Title: USP18 knockout versus wild type in interferon-treated human HAP1 cells: proteome

USP18 is the main human protease that strips ISG15 from its substrates, and it also dampens signalling through the type I interferon receptor. Without USP18, interferon signalling is prolonged. Here, USP18-knockout and parental HAP1 cells were both treated with interferon alpha-2a for 48 hours and their whole-cell proteomes were compared.

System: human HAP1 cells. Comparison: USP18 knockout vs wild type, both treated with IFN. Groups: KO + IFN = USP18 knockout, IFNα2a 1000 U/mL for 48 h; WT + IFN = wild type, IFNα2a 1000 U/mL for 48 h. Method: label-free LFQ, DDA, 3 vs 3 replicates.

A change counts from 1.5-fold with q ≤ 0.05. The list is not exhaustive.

Of 2617 proteins tested, 185 were higher and 112 lower in “KO + IFN” than in “WT + IFN”.

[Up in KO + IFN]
gene,description,factor,same direction in
GBP1,Guanylate-binding protein 1,650×,3/3
IFIT2,Interferon-induced protein with tetratricopeptide repeats 2,580×,3/3
NT5C3A,Cytosolic 5'-nucleotidase 3A,130×,3/3
IFI16,Gamma-interferon-inducible protein 16,56×,3/3
IFIH1,Interferon-induced helicase C domain-containing protein 1,43×,3/3
HERC5,E3 ISG15--protein ligase HERC5,33×,3/3
IFIT3,Interferon-induced protein with tetratricopeptide repeats 3,32×,3/3
TDRD7,Tudor domain-containing protein 7,23×,3/3
GMPR,GMP reductase 1,21×,3/3
TAP1,Antigen peptide transporter 1,21×,3/3
IFI35,Interferon-induced 35 kDa protein,17×,3/3
HELZ2,3'-5' exoribonuclease HELZ2,13×,3/3
OAS2,2'-5'-oligoadenylate synthase 2,12×,3/3
IFIT1,Antiviral innate immune response effector IFIT1,10×,3/3
PSMB9,Proteasome subunit beta type-9,10×,3/3
WARS1,"Tryptophan--tRNA ligase, cytoplasmic",10×,3/3
RIGI,Antiviral innate immune response receptor RIG-I,10×,3/3
EHD4,EH domain-containing protein 4,10×,3/3
UBE2L6,Ubiquitin/ISG15-conjugating enzyme E2 L6,8.7×,3/3
SAMD9,Sterile alpha motif domain-containing protein 9,8.4×,3/3
KRT18,"Keratin, type I cytoskeletal 18",8.1×,3/3
TAPBP,Tapasin,7.5×,3/3
TRIM21,E3 ubiquitin-protein ligase TRIM21,7.1×,3/3
ISG15,Ubiquitin-like protein ISG15,6.3×,3/3
TAP2,Antigen peptide transporter 2,5.6×,3/3
LIMA1,LIM domain and actin-binding protein 1,5×,3/3
ERAP1,Endoplasmic reticulum aminopeptidase 1,4.4×,3/3
CRYM,Ketimine reductase mu-crystallin,4.2×,3/3
POMP,Proteasome maturation protein,4.2×,3/3
CALD1,Caldesmon,4.1×,3/3
SP110,Sp110 nuclear body protein,4.1×,3/3
APOL2,Apolipoprotein L2,3.6×,3/3
IFIT5,Interferon-induced protein with tetratricopeptide repeats 5,3.5×,3/3
COL1A1,Collagen alpha-1(I) chain,3.5×,3/3
DDX60,Probable ATP-dependent RNA helicase DDX60,3.4×,3/3
ADPRS,ADP-ribosylhydrolase ARH3,3.3×,3/3
LAP3,Cytosol aminopeptidase,3.1×,3/3
B2M,Beta-2-microglobulin,3.1×,3/3
STAT1,Signal transducer and activator of transcription 1-alpha/beta,3.1×,3/3
CBR3,Carbonyl reductase [NADPH] 3,3×,3/3
RNF114,E3 ubiquitin-protein ligase RNF114,3×,3/3
NAMPT,Nicotinamide phosphoribosyltransferase,2.9×,3/3
NAPA,Alpha-soluble NSF attachment protein,2.9×,3/3
NADK,NAD kinase,2.8×,3/3
DTX3L,E3 ubiquitin-protein ligase DTX3L,2.7×,3/3
OAS1,2'-5'-oligoadenylate synthase 1,2.7×,3/3
PSME1,Proteasome activator complex subunit 1,2.7×,3/3
SAMHD1,Deoxynucleoside triphosphate triphosphohydrolase SAMHD1,2.7×,3/3
ATP6V0D1,V-type proton ATPase subunit d 1,2.7×,3/3
ASS1,Argininosuccinate synthase,2.7×,3/3
PLSCR1,Phospholipid scramblase 1,2.6×,3/3
LGALS3BP,Galectin-3-binding protein,2.6×,3/3
PSME2,Proteasome activator complex subunit 2,2.5×,3/3
CNP,"2',3'-cyclic-nucleotide 3'-phosphodiesterase",2.5×,3/3
IRF7,Interferon regulatory factor 7,2.5×,3/3
PAPSS1,Bifunctional 3'-phosphoadenosine 5'-phosphosulfate synthase 1,2.5×,3/3
USP11,Ubiquitin carboxyl-terminal hydrolase 11,2.4×,3/3
HSPA1B/HSPA1A,Heat shock 70 kDa protein 1B,2.4×,3/3
DCTN5,Dynactin subunit 5,2.4×,3/3
ANK3,Ankyrin-3,2.4×,2/2
HINT2,Adenosine 5'-monophosphoramidase HINT2,2.4×,3/3
CRTAP,Cartilage-associated protein,2.2×,3/3
MCAM,Cell surface glycoprotein MUC18,2.2×,3/3
OGFR,Opioid growth factor receptor,2.1×,3/3
FN1,Fibronectin,2.1×,3/3
S100A10,Protein S100-A10,2.1×,3/3
PNPT1,"Polyribonucleotide nucleotidyltransferase 1, mitochondrial",2.1×,3/3
MESD,LRP chaperone MESD,2.1×,3/3
DNPEP,Aspartyl aminopeptidase,2×,3/3
U2AF1,Splicing factor U2AF 35 kDa subunit,2×,3/3
SQSTM1,Sequestosome-1,2×,3/3
CLPB,Mitochondrial disaggregase,2×,2/2
CALR,Calreticulin,2×,3/3
CKAP2,Cytoskeleton-associated protein 2,1.9×,3/3
CMTR1,Cap-specific mRNA (nucleoside-2'-O-)-methyltransferase 1,1.9×,3/3
BSG,Basigin,1.9×,3/3
SLC38A5,Sodium-coupled neutral amino acid transporter 5,1.9×,3/3
MOV10,Helicase MOV-10,1.9×,3/3
TRIM22,E3 ubiquitin-protein ligase TRIM22,1.9×,3/3
GOLPH3,Golgi phosphoprotein 3,1.9×,3/3
GSTO1,Glutathione S-transferase omega-1,1.8×,3/3
ASNS,Asparagine synthetase [glutamine-hydrolyzing],1.8×,3/3
CPVL,Probable serine carboxypeptidase CPVL,1.8×,2/2
NUDCD1,NudC domain-containing protein 1,1.8×,3/3
ECHS1,"Enoyl-CoA hydratase, mitochondrial",1.8×,3/3
EFL1,Elongation factor-like GTPase 1,1.8×,3/3
ACTN4,Alpha-actinin-4,1.8×,3/3
CASP8,Caspase-8,1.8×,3/3
CNDP2,Cytosolic non-specific dipeptidase,1.8×,3/3
HSPA5,Endoplasmic reticulum chaperone BiP,1.8×,3/3
UFD1,Ubiquitin recognition factor in ER-associated degradation protein 1,1.8×,3/3
ENO2,Gamma-enolase,1.8×,3/3
FADD,FAS-associated death domain protein,1.8×,3/3
PLCL2,Inactive phospholipase C-like protein 2,1.8×,3/3
DDAH1,"N(G),N(G)-dimethylarginine dimethylaminohydrolase 1",1.7×,3/3
PDIA4,Protein disulfide-isomerase A4,1.7×,3/3
NQO1,NAD(P)H dehydrogenase [quinone] 1,1.7×,3/3
HSP90AB2P,Putative heat shock protein HSP 90-beta 2,1.7×,3/3
LMNA,Prelamin-A/C,1.7×,3/3
RRBP1,Ribosome-binding protein 1,1.7×,3/3
UPF2,Regulator of nonsense transcripts 2,1.7×,3/3
ACTN1,Alpha-actinin-1,1.7×,3/3
GNB4,Guanine nucleotide-binding protein subunit beta-4,1.7×,3/3
COPE,Coatomer subunit epsilon,1.7×,3/3
RCN1,Reticulocalbin-1,1.7×,3/3
SRC,Proto-oncogene tyrosine-protein kinase Src,1.7×,2/2
ABHD11,sn-1-specific diacylglycerol lipase ABHD11,1.7×,2/2
RP2,Protein XRP2,1.7×,3/3
ZC3HAV1,Zinc finger CCCH-type antiviral protein 1,1.7×,3/3
APP,Amyloid-beta precursor protein,1.7×,3/3
LUC7L3,Luc7-like protein 3,1.7×,3/3
DLG3,Disks large homolog 3,1.6×,3/3
UBA6,Ubiquitin-like modifier-activating enzyme 6,1.6×,3/3
COL6A1,Collagen alpha-1(VI) chain,1.6×,3/3
DDX19A/DDX19B,ATP-dependent RNA helicase DDX19A,1.6×,3/3
CTNNBL1,Beta-catenin-like protein 1,1.6×,3/3
MYD88,Myeloid differentiation primary response protein MyD88,1.6×,3/3
STAT3,Signal transducer and activator of transcription 3,1.6×,3/3
PRCP,Lysosomal Pro-X carboxypeptidase,1.6×,3/3
PARP12,Protein mono-ADP-ribosyltransferase PARP12,1.6×,3/3
HNRNPLL,Heterogeneous nuclear ribonucleoprotein L-like,1.6×,3/3
TPM2,Tropomyosin beta chain,1.6×,3/3
TP53BP1,TP53-binding protein 1,1.6×,3/3
ANKFY1,Rabankyrin-5,1.6×,3/3
MED18,Mediator of RNA polymerase II transcription subunit 18,1.6×,2/2
DUSP23,Dual specificity protein phosphatase 23,1.6×,3/3
ERP44,Endoplasmic reticulum resident protein 44,1.6×,3/3
PSMF1,Proteasome inhibitor PI31 subunit,1.6×,3/3
PHGDH,D-3-phosphoglycerate dehydrogenase,1.6×,3/3
TMED9,Transmembrane emp24 domain-containing protein 9,1.6×,3/3
OXSR1,Serine/threonine-protein kinase OSR1,1.6×,3/3
GSTK1,Glutathione S-transferase kappa 1,1.6×,3/3
SERPINH1,Serpin H1,1.6×,3/3
IFI30,Gamma-interferon-inducible lysosomal thiol reductase,1.6×,3/3
PCLAF,PCNA-associated factor,1.6×,3/3
TJP2,Tight junction protein 2,1.6×,3/3
SPTBN2,"Spectrin beta chain, non-erythrocytic 2",1.6×,2/2
FLNA,Filamin-A,1.6×,3/3
HSP90B1,Endoplasmin,1.6×,3/3
P4HB,Protein disulfide-isomerase,1.6×,3/3
PTPA,Serine/threonine-protein phosphatase 2A activator,1.6×,3/3
DCP1A,mRNA-decapping enzyme 1A,1.5×,3/3
PDIA6,Protein disulfide-isomerase A6,1.5×,3/3
USP15,Ubiquitin carboxyl-terminal hydrolase 15,1.5×,3/3
DNAJA1,DnaJ homolog subfamily A member 1,1.5×,3/3
RRAGA/RRAGB,Ras-related GTP-binding protein A,1.5×,3/3
CBR1,Carbonyl reductase [NADPH] 1,1.5×,3/3
GBF1,Golgi-specific brefeldin A-resistance guanine nucleotide exchange factor 1,1.5×,3/3
CTSD,Cathepsin D,1.5×,3/3
THOP1,Thimet oligopeptidase,1.5×,3/3
CALM1,Calmodulin,1.5×,3/3
PDIA3,Protein disulfide-isomerase A3,1.5×,3/3
SKIC8,Superkiller complex protein 8,1.5×,3/3
PPA1,Inorganic pyrophosphatase,1.5×,3/3
HSPB1,Heat shock protein beta-1,1.5×,3/3
RTCA,RNA 3'-terminal phosphate cyclase,1.5×,3/3

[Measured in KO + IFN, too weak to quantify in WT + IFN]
gene,name,replicates detected
CCDC51,Mitochondrial potassium channel,3/3
MX2,Interferon-induced GTP-binding protein Mx2,3/3
LGALS9,Galectin-9,3/3
IFITM1/IFITM2/IFITM3,Interferon-induced transmembrane protein 1,3/3
CXCL10,C-X-C motif chemokine 10,3/3
HPSE,Heparanase,3/3
ISG20,Interferon-stimulated gene 20 kDa protein,3/3
PSMB10,Proteasome subunit beta type-10,3/3
UBA7,Ubiquitin-like modifier-activating enzyme 7,3/3
RSAD2,S-adenosylmethionine-dependent nucleotide dehydratase RSAD2,3/3
SP100,Nuclear autoantigen Sp-100,3/3
ZBTB8OS,Protein archease,3/3
SHFL,Shiftless antiviral inhibitor of ribosomal frameshifting protein,3/3
PRKD2,Serine/threonine-protein kinase D2,3/3
OPTN,Optineurin,3/3
ABCD1,ATP-binding cassette sub-family D member 1,3/3
PML,Protein PML,3/3
KRT8,"Keratin, type II cytoskeletal 8",3/3
C3,Complement C3,3/3
HEXB,Beta-hexosaminidase subunit beta,3/3
IRF9,Interferon regulatory factor 9,3/3
DDX60L,Probable ATP-dependent RNA helicase DDX60-like,3/3
COL1A2,Collagen alpha-2(I) chain,3/3
GBP4,Guanylate-binding protein 4,3/3
CSRP1,Cysteine and glycine-rich protein 1,3/3
PAPSS2,Bifunctional 3'-phosphoadenosine 5'-phosphosulfate synthase 2,3/3
GSDMD,Gasdermin-D,3/3
SQOR,"Sulfide:quinone oxidoreductase, mitochondrial",3/3
ALPL,"Alkaline phosphatase, tissue-nonspecific isozyme",3/3

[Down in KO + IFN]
gene,name,factor,same direction in
ANXA1,Annexin A1,14×,3/3
CHLSN,Protein cholesin,4.4×,2/2
UQCRFS1/UQCRFS1P1,"Cytochrome b-c1 complex subunit Rieske, mitochondrial",3.5×,3/3
DCLK1,Serine/threonine-protein kinase DCLK1,3.3×,3/3
H3C15,Histone H3.2,3.2×,3/3
UQCRQ,Cytochrome b-c1 complex subunit 8,3.1×,3/3
HMGN4,High mobility group nucleosome-binding domain-containing protein 4,3×,3/3
MDC1,Mediator of DNA damage checkpoint protein 1,3×,3/3
H1-3,Histone H1.3,2.8×,3/3
UQCRC2,"Cytochrome b-c1 complex subunit 2, mitochondrial",2.7×,3/3
ATP5MJ,"ATP synthase F(0) complex subunit j, mitochondrial",2.7×,3/3
MDN1,Midasin,2.6×,3/3
H1-2,Histone H1.2,2.6×,3/3
COX6C,Cytochrome c oxidase subunit 6C,2.6×,3/3
BTF3,Transcription factor BTF3,2.5×,2/2
UQCRC1,"Cytochrome b-c1 complex subunit 1, mitochondrial",2.5×,3/3
RPLP1,Large ribosomal subunit protein P1,2.4×,3/3
ATP6AP1,V-type proton ATPase subunit S1,2.4×,2/2
TOP2A,DNA topoisomerase 2-alpha,2.4×,3/3
ELOA,Elongin-A,2.3×,3/3
GNA11,Guanine nucleotide-binding protein subunit alpha-11,2.3×,3/3
ITM2A,Integral membrane protein 2A,2.3×,2/2
H1-4,Histone H1.4,2.2×,3/3
MRPL15,Large ribosomal subunit protein uL15m,2.2×,3/3
MRPL45,Large ribosomal subunit protein mL45,2.1×,2/2
H4C1,Histone H4,2.1×,3/3
MRPL3,Large ribosomal subunit protein uL3m,2.1×,2/2
MT-ATP8,ATP synthase F(0) complex subunit 8,2.1×,2/2
H2AC21,Histone H2A type 2-B,2.1×,3/3
UTP20,Small subunit processome component 20 homolog,2×,3/3
NDUFS1,"NADH-ubiquinone oxidoreductase 75 kDa subunit, mitochondrial",2×,3/3
NDUFA4,Cytochrome c oxidase subunit NDUFA4,2×,2/2
NDUFB9,NADH dehydrogenase [ubiquinone] 1 beta subcomplex subunit 9,2×,3/3
MT-CO2,Cytochrome c oxidase subunit 2,2×,3/3
FADS2,Acyl-CoA 6-desaturase,1.9×,3/3
VPS4A,Vacuolar protein sorting-associated protein 4A,1.9×,3/3
UQCRB,Cytochrome b-c1 complex subunit 7,1.9×,2/2
H2BC14/H2BC15/H2BC9/…,Histone H2B type 1-M,1.9×,3/3
NT5DC2,5'-nucleotidase domain-containing protein 2,1.9×,2/2
CISD1,CDGSH iron-sulfur domain-containing protein 1,1.9×,3/3
UBA52,Ubiquitin-ribosomal protein eL40 fusion protein,1.9×,3/3
ZNF638,Zinc finger protein 638,1.9×,3/3
VBP1,Prefoldin subunit 3,1.8×,3/3
H3C1/H3-4,Histone H3.1,1.8×,3/3
OTX2,Homeobox protein OTX2,1.8×,2/2
ATP5MK,"ATP synthase F(0) complex subunit k, mitochondrial",1.8×,2/2
TOP2B,DNA topoisomerase 2-beta,1.8×,3/3
NDUFA8,NADH dehydrogenase [ubiquinone] 1 alpha subcomplex subunit 8,1.8×,3/3
PSMB6,Proteasome subunit beta type-6,1.8×,3/3
NDUFV1,"NADH dehydrogenase [ubiquinone] flavoprotein 1, mitochondrial",1.8×,3/3
MRPL4,Large ribosomal subunit protein uL4m,1.8×,3/3
GGH,Gamma-glutamyl hydrolase,1.8×,3/3
GNG12,Guanine nucleotide-binding protein G(I)/G(S)/G(O) subunit gamma-12,1.7×,3/3
GPD1L,Glycerol-3-phosphate dehydrogenase 1-like protein,1.7×,2/2
TUBB4B,Tubulin beta-4B chain,1.7×,3/3
VAT1,Synaptic vesicle membrane protein VAT-1 homolog,1.7×,3/3
ATP5MF/PTCD1,"ATP synthase F(0) complex subunit f, mitochondrial",1.7×,3/3
DHX8,ATP-dependent RNA helicase DHX8,1.7×,3/3
FAM162A,Protein FAM162A,1.7×,2/2
RPL22L1,Ribosomal protein eL22-like,1.7×,3/3
TMA7,Translation machinery-associated protein 7,1.6×,3/3
NDC80,Kinetochore protein NDC80 homolog,1.6×,2/2
PRKDC,DNA-dependent protein kinase catalytic subunit,1.6×,3/3
ACACA,Acetyl-CoA carboxylase 1,1.6×,3/3
RBP1,Retinol-binding protein 1,1.6×,3/3
COX5B,"Cytochrome c oxidase subunit 5B, mitochondrial",1.6×,3/3
NDUFA6,NADH dehydrogenase [ubiquinone] 1 alpha subcomplex subunit 6,1.6×,3/3
RPS16,Small ribosomal subunit protein uS9,1.6×,3/3
HMGA1,High mobility group protein HMG-I/HMG-Y,1.6×,3/3
LBR,Delta(14)-sterol reductase LBR,1.6×,3/3
SACM1L,Phosphatidylinositol-3-phosphatase SAC1,1.6×,3/3
SPCS1,Signal peptidase complex subunit 1,1.6×,3/3
COX7C,"Cytochrome c oxidase subunit 7C, mitochondrial",1.6×,2/2
MTPAP,"Poly(A) RNA polymerase, mitochondrial",1.6×,3/3
MTCH2,Mitochondrial carrier homolog 2,1.6×,3/3
NDUFA9,"NADH dehydrogenase [ubiquinone] 1 alpha subcomplex subunit 9, mitochondrial",1.6×,3/3
DDX20,Probable ATP-dependent RNA helicase DDX20,1.6×,3/3
HMGB3,High mobility group protein B3,1.6×,3/3
HP1BP3,Heterochromatin protein 1-binding protein 3,1.6×,3/3
NDUFA11,NADH dehydrogenase [ubiquinone] 1 alpha subcomplex subunit 11,1.6×,3/3
NDUFA10,"NADH dehydrogenase [ubiquinone] 1 alpha subcomplex subunit 10, mitochondrial",1.6×,3/3
CYP51A1,Lanosterol 14-alpha demethylase,1.6×,3/3
PPWD1,Peptidylprolyl isomerase domain and WD repeat-containing protein 1,1.6×,3/3
DLGAP5,Disks large-associated protein 5,1.6×,2/2
MACROD1,ADP-ribose glycohydrolase MACROD1,1.5×,2/2
CORO1A,Coronin-1A,1.5×,3/3
IGF2R,Cation-independent mannose-6-phosphate receptor,1.5×,2/2
STRBP,Spermatid perinuclear RNA-binding protein,1.5×,2/2
AHCTF1,Protein ELYS,1.5×,3/3
NNT,"NAD(P) transhydrogenase, mitochondrial",1.5×,3/3
HMOX2,Heme oxygenase 2,1.5×,3/3
CTSC,Dipeptidyl peptidase 1,1.5×,3/3
PPP2R5E,Serine/threonine-protein phosphatase 2A 56 kDa regulatory subunit epsilon isoform,1.5×,2/2
ATP5MG,"ATP synthase F(0) complex subunit g, mitochondrial",1.5×,3/3
ECI1,"Enoyl-CoA delta isomerase 1, mitochondrial",1.5×,3/3
RO60,RNA-binding protein RO60,1.5×,3/3
RPL21,Large ribosomal subunit protein eL21,1.5×,3/3
CSDE1,Cold shock domain-containing protein E1,1.5×,3/3
GPC3,Glypican-3,1.5×,3/3

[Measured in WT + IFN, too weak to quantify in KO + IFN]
gene,protein,replicates detected
LACTB,"Serine beta-lactamase-like protein LACTB, mitochondrial",3/3
LMAN2,Vesicular integral-membrane protein VIP36,3/3
ZC3H7B,Zinc finger CCCH domain-containing protein 7B,3/3
ARF1,ADP-ribosylation factor 1,3/3
ACTL8,Actin-like protein 8,3/3
MYL6,Myosin light polypeptide 6,3/3
SACS,Sacsin,3/3
SCD,Stearoyl-CoA desaturase,3/3
MRPL13,Large ribosomal subunit protein uL13m,3/3
MKI67,Proliferation marker protein Ki-67,3/3
FASTKD2,"FAST kinase domain-containing protein 2, mitochondrial",3/3
CDH2,Cadherin-2,3/3
DDX41,Probable ATP-dependent RNA helicase DDX41,3/3

Without USP18, interferon-stimulated proteins rise sharply, among them GBP1, IFIT2, IFIT3, IFI16, MDA5 (IFIH1), HERC5, OAS2, RIG-I, and the antigen-presentation machinery TAP1, TAP2, PSMB9, tapasin and ERAP1. Proliferation markers such as Ki-67, TOP2A and NDC80, together with histones, are lower, in line with the growth arrest and death of knockout cells under interferon. The knockout is a single clone, and some changes, such as lower annexin A1, are also seen without interferon and may reflect the clone rather than USP18.